# Serine/arginine-rich splicing factor 12 (SRSF12) in Homo sapiens [Q8WXF0]

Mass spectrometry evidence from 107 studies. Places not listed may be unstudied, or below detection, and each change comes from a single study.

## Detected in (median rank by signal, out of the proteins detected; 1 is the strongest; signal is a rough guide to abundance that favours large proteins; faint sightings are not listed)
- ventricular zone; #870 of 2600 (1 study)
- diffuse intrinsic pontine glioma cells; #630 of 1200 (1 study)
- cortical plate; #920 of 2600 (1 study)
- kidney organoids; #1500 of 4200 (1 study)
- melanoma; #1800 of 4800 (1 study)
- ACH-3P cells; #1300 of 2600 (1 study)
- neurons; #2200 of 5800 (1 study)
- pancreas; #1300 of 2000 (1 study)
- spleen; #1800 of 3200 (1 study)
- brain organoids (Homo sapiens with Oropouche virus); #2300 of 5200 (1 study)
- medulloblastoma tumor; #2900 of 8300 (1 study)
- Flp-In T-REx 293 cells; #3200 of 8300 (1 study)
- cerebral organoids; #2900 of 6800 (5 studies, 2100 to 5400)
- telencephalic organoids; #2700 of 5900 (1 study)
- NLF cells; #2100 of 3600 (1 study)
- iPSC-derived neuronal cells; #3200 of 7600 (1 study)
- iPSC-derived cardiomyocytes; #3400 of 8600 (2 studies, 2800 to 4000)
- brainstem organoids; #2000 of 3000 (1 study)
- SH-SY5Y cells; #3400 of 7500 (9 studies, middle half 3100 to 4400)
- double-positive cells; #3000 of 5800 (1 study)
- cortical organoids; #3000 of 5500 (2 studies, 2800 to 3200)
- monocyte-derived mature dendritic cells (Homo sapiens with Human alphaherpesvirus 2); #2500 of 3800 (1 study)
- pancreatic islets; #3400 of 6900 (1 study)
- iPSC-derived neurons; #3700 of 8100 (3 studies, 2600 to 4300)
- kidney tubules; #2900 of 5000 (1 study)
- HEK293T cells; #3500 of 6700 (10 studies, middle half 2000 to 4000)
- iPSC-derived midbrain progenitor cells; #3500 of 6700 (1 study)
- medulloblastoma; #3800 of 7700 (2 studies, 2900 to 4600)
- KCNR cells; #4000 of 8700 (1 study)
- BE(2)-C cells; #3700 of 7400 (1 study)
- induced pluripotent stem cells; #3900 of 8000 (3 studies, 3600 to 5500)
- testis; #3400 of 5700 (1 study)
- iPSC-derived dopaminergic neurons; #4200 of 8800 (1 study)
- iPSC-derived neural cells; #4100 of 8300 (1 study)
- iPSC-derived cardioids; #3100 of 4600 (1 study)
- HEK293 cells; #3900 of 7100 (13 studies, middle half 2800 to 4700)
- neural progenitor cells; #3700 of 6500 (2 studies, 3200 to 4300)
- MAST109 cells; #4400 of 8700 (1 study)
- exocrine pancreas; #4000 of 6700 (1 study)
- induced neurons; #4300 of 7600 (3 studies, 3600 to 5000)
- choroid plexus organoids; #4000 of 6300 (1 study)
- Merkel cell carcinoma xenograft tumor (Homo sapiens with Mus musculus); #5300 of 11000 (1 study)
- Mast97 cells; #4900 of 8700 (1 study)
- 22Rv1 cells; #4600 of 7300 (1 study)
- Huh7 cells; #5100 of 9000 (2 studies, 4900 to 5300)
- midbrain organoids; #4300 of 6300 (1 study)
- T-REx-293 cells; #5200 of 8900 (1 study)
- TT cells; #5200 of 8100 (1 study)
- neural stem cells; #5400 of 8400 (2 studies, 4600 to 6100)
- NB1 cells; #5500 of 8300 (2 studies, 4500 to 6500)
- HEK293 Flp-In cells; #5900 of 8400 (1 study)
- HAP1 cells; #6100 of 9000 (2 studies, 5800 to 6500)

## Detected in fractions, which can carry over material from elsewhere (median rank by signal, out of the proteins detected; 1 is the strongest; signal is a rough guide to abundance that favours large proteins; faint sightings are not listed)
- HEK293T cells, microsomes; #800 of 6400 (1 study)
- HEK293F cells, nucleus; #830 of 5100 (1 study)
- HEK293T cells, REEP5-positive ER membrane vesicles; #720 of 3700 (1 study)

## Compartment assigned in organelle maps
- nucleus; Flp-In 293 cells, MRC-5 cells, iNeurons

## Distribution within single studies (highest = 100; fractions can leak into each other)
- bone cancer cell lines 100, stomach cancer cell lines 8, pleura cancer cell lines 8
- fractions of neural stem cells: nucleus 100, whole 20, cytosol 16
- fractions of HEK293T cells: microsomes 100, REEP5-positive ER membrane vesicles 99, whole 33
- fractions of HEK293T cells: microsomes 100, whole 31, SEC61b-positive ER membrane vesicles 27

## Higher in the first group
- HIV-1 and SARS-CoV-2 co-infection vs mock [primary human brain astrocytes cultured from healthy cortical tissue]: 1.6-fold (n=3)
- day 25 vs day 0 of differentiation [human cerebral organoids derived from stem cells]: 2-fold (n=4)
- day 43 vs day 0 of differentiation [human cerebral organoids derived from stem cells]: 1.9-fold (n=4)
- day 70 vs day 0 of differentiation [human cerebral organoids derived from stem cells]: 1.7-fold (n=4)
- day 120 vs day 0 of differentiation [human cerebral organoids derived from stem cells]: 1.6-fold (n=4)
- cortical organoids (IDMA medium) vs undifferentiated iPSCs [10-week cortical organoids differentiated from human induced pluripotent stem cells vs human induced pluripotent stem cells (UCLiOO017-A-1 line)]: 3.1-fold (n=3)
- MRPS27 knockout vs wild type [human HEK293 cells]: 2.1-fold (n=4)
- MRPS31 knockout vs wild type [human HEK293 cells]: 3.1-fold (n=4)
- Ngn2-induced neurons (18 days) vs hiPSCs [human hiPSC-derived Ngn2-induced neurons vs human hiPSCs]: 6.8-fold (n=2)
- day 1 vs day 0 of neuronal differentiation [H9 human embryonic stem cells differentiating into induced neurons by NGN2 induction]: 1.4-fold (n=2)
- day 2 vs day 0 of neuronal differentiation [H9 human embryonic stem cells differentiating into induced neurons by NGN2 induction]: 1.8-fold (n=2)
- day 4 vs day 0 of neuronal differentiation [H9 human embryonic stem cells differentiating into induced neurons by NGN2 induction]: 2.1-fold (n=2)
- day 6 vs day 0 of neuronal differentiation [H9 human embryonic stem cells differentiating into induced neurons by NGN2 induction]: 2.7-fold (n=2); this study has 3 more such comparisons
- 9 days of differentiation vs undifferentiated iPSCs [human iPSC-derived NGN2-induced glial-free excitatory neurons (igNeurons) differentiated from iPSCs]: 6-fold (n=3)
- day 40 neurons vs undifferentiated iPSCs [human iPSC-derived NGN2-induced glial-free excitatory neurons (igNeurons) differentiated from iPSCs]: 9.7-fold (n=3)
- day 7 of neuronal induction vs undifferentiated iPSCs [human iPSC-derived cells carrying doxycycline-inducible NGN2, cultured feeder-free]: 2.5-fold (n=3)
- day 14 of neuronal induction vs undifferentiated iPSCs [human iPSC-derived cells carrying doxycycline-inducible NGN2, cultured feeder-free]: 3.5-fold (n=3)
- iPSC 201B7 vs parental dermal fibroblasts [human induced pluripotent stem cells 201B7 vs human dermal fibroblasts HDF1388 in culture]: quantified only in iPSC (n=3)
- day 17 of differentiation vs day 0 [human induced pluripotent stem cells differentiated into keratinocytes in culture]: 2-fold (n=5)
- day 7 of neuronal differentiation vs undifferentiated iPSCs [human KOLF2.1J iPSCs differentiated into neurons in culture]: 2.2-fold (n=5)
- day 10 of neuronal differentiation vs undifferentiated iPSCs [human KOLF2.1J iPSCs differentiated into neurons in culture]: 1.9-fold (n=5)
- day 14 of neuronal differentiation vs undifferentiated iPSCs [human KOLF2.1J iPSCs differentiated into neurons in culture]: 2.4-fold (n=5)
- day 21 of neuronal differentiation vs undifferentiated iPSCs [human KOLF2.1J iPSCs differentiated into neurons in culture]: 3-fold (n=5)
- day 28 of neuronal differentiation vs undifferentiated iPSCs [human KOLF2.1J iPSCs differentiated into neurons in culture]: 4.6-fold (n=5)
- day 4 of differentiation vs day 0 iPSCs [human Ff-I01 iPSCs differentiated into hepatocyte-like cells in 2D culture]: 1.7-fold (n=2)
- day 7 of differentiation vs day 0 iPSCs [human Ff-I01 iPSCs differentiated into hepatocyte-like cells in 2D culture]: 3-fold (n=3)
- day 9 of differentiation vs day 0 iPSCs [human Ff-I01 iPSCs differentiated into hepatocyte-like cells in 2D culture]: 2.7-fold (n=3)
- day 11 of differentiation vs day 0 iPSCs [human Ff-I01 iPSCs differentiated into hepatocyte-like cells in 2D culture]: 2.5-fold (n=3); this study has 2 more such comparisons
- TGF-β for 48 h (samples labelled tgfb_2ug) vs untreated [primary human kidney proximal tubular epithelial cells (hTECs) expanded in culture]: 1.3-fold (n=3)
- day 15 of differentiation vs day 0, wild type [human LUHMES cells differentiated towards neurons in culture]: 4.8-fold (n=3)
- IFN-γ (48 h) vs no IFN-γ, both with PTP4A1 siRNA [human NCI-H1944 lung adenocarcinoma cells]: 1.3-fold (n=3)
- day 8 vs day 0 of neuronal induction, 2D culture [human ReNcell neural stem cells differentiated into neurons]: 1.5-fold (n=2)
- day 18 vs day 0 of neuronal induction, 2D culture [human ReNcell neural stem cells differentiated into neurons]: 1.4-fold (n=2)
- day 3 vs day 0 of neuronal induction, 3D culture [human ReNcell neural stem cells differentiated into neurons]: 1.5-fold (n=2)
- day 8 vs day 0 of neuronal induction, 3D culture [human ReNcell neural stem cells differentiated into neurons]: 1.6-fold (n=2)
- day 18 vs day 0 of neuronal induction, 3D culture [human ReNcell neural stem cells differentiated into neurons]: 1.7-fold (n=2)
- differentiated vs undifferentiated, wild type [human SH-SY5Y neuroblastoma cells]: 1.9-fold (n=3)
- FT671 vs DMSO, undifferentiated [human SH-SY5Y neuroblastoma cells]: 3.3-fold (n=3)
- differentiation for 10 days vs undifferentiated, wild type [human SH-SY5Y neuroblastoma cells]: 1.6-fold (n=3)
- 8 days vs 0 min of differentiation [human pluripotent stem cells differentiating into cerebral organoids]: 1.5-fold (n=4)
- 2% DMSO vs N2B27 medium without DMSO [human naive pluripotent stem cells differentiated in 2D culture toward trophectoderm]: 1.5-fold

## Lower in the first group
- alpha variant SARS-CoV-2 (7 days) vs not infected [human Calu-3 lung adenocarcinoma cells]: 1.3-fold (n=3)
- MG132 vs DMSO in cysteine-free medium [human HEK293T cells]: 1.7-fold (n=4)
- MLN4924 vs DMSO in cysteine-free medium [human HEK293T cells]: 1.6-fold (n=4)
- iPSC-derived endothelial cells (day 21) vs undifferentiated iPSCs [human iPSC-derived endothelial cells vs human induced pluripotent stem cells]: 3.5-fold (n=3)
- day 120 vs day 40 in hSYN1::dTomato+ neurons [hSYN1::dTomato-positive cells FACS-sorted from telencephalic organoids grown from human H9 dual reporter stem cells]: 2.3-fold (n=3)
- day 59 duct-like organoids vs day 13 pancreatic progenitors [pancreatic cells differentiated in vitro from human embryonic stem cell line HUES8]: 1.6-fold (n=3)

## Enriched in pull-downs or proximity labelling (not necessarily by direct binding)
- anti-CCT3 IP vs mock IgG IP, nuclear fraction [pull-downs from the nuclear fraction of DSP-crosslinked human HEK293-F cells]: quantified only in nucleus CCT3 (n=4)
- GlcNAz labeling vs no GlcNAz [GlcNAz click-chemistry pull-downs from human HEK293T cells]: 8.4-fold (n=3)
- organic solvent extraction followed by Ti4+-IMAC capture vs total cell lysate [human 293T cells]: quantified only in Ti4+-IMAC capture (n=3)

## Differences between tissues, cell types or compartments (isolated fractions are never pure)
- nuclear fraction vs cytoplasmic fraction [Homo sapiens HEK293F cells]: quantified only in nucleus input (n=4)
- microsomes vs cell lysate [human HEK293T cells expressing cleavable epitope-tagged REEP5]: 2.9-fold higher (n=3)
- microsomes vs cell lysate [human HEK293T cells expressing cleavable epitope-tagged SEC61b]: 3.1-fold higher (n=3)
- CD44-negative GLAST-negative oligodendrocyte-like cells vs CD44-positive GLAST-positive astrocyte-like cells [sorted cells of the IDH1-mutant astrocytoma-derived line LGG275 after growth factor withdrawal]: 1.8-fold higher (n=3)
- nucleus vs whole cell input [human neural stem cells]: 4.6-fold higher (n=4)
- nucleus vs cytosol [human neural stem cells]: 6.2-fold higher (n=4)
- hSYN1::dTomato+ neurons vs SOX2::EGFP+ progenitors at day 40 [Homo sapiens]: 1.7-fold higher (n=3)
- spinal cord vs cerebral cortex [formalin-fixed paraffin-embedded mid-gestation human fetal brain tissue (14-16 gestational weeks)]: 2.2-fold lower (n=6)

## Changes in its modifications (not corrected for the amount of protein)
- S146 phosphorylation (Q8WXF0): 4 days vs 0 min of differentiation [human pluripotent stem cells differentiating into cerebral organoids]: 1.6-fold higher (n=4)
- S146 phosphorylation (Q8WXF0): 8 days vs 0 min of differentiation [human pluripotent stem cells differentiating into cerebral organoids]: 1.8-fold higher (n=4)
- S148 phosphorylation (Q8WXF0): 8 days vs 0 min of differentiation [human pluripotent stem cells differentiating into cerebral organoids]: 1.7-fold higher (n=4)
- S199 phosphorylation (Q8WXF0): 4 days vs 0 min of differentiation [human pluripotent stem cells differentiating into cerebral organoids]: 1.3-fold higher (n=4)
- S199 phosphorylation (Q8WXF0): 8 days vs 0 min of differentiation [human pluripotent stem cells differentiating into cerebral organoids]: 1.5-fold higher (n=4)
- S234 phosphorylation (Q8WXF0): 4 days vs 0 min of differentiation [human pluripotent stem cells differentiating into cerebral organoids]: 1.3-fold higher (n=4)
- S234 phosphorylation (Q8WXF0): 8 days vs 0 min of differentiation [human pluripotent stem cells differentiating into cerebral organoids]: 1.6-fold higher (n=4)